Hordeum vulgare A0A287WMR9 (Uncharacterized protein)

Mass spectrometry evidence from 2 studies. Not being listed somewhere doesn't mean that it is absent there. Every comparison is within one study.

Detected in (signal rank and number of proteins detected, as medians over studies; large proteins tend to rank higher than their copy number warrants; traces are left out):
  root: no. 260 of 1900 (1 study)
  shoot: no. 720 of 1800 (1 study)
  root tip: no. 1400 of 3900 (1 study)

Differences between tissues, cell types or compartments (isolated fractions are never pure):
  Hordeum vulgare | shoot vs root, untreated | 3.4× lower (n=3)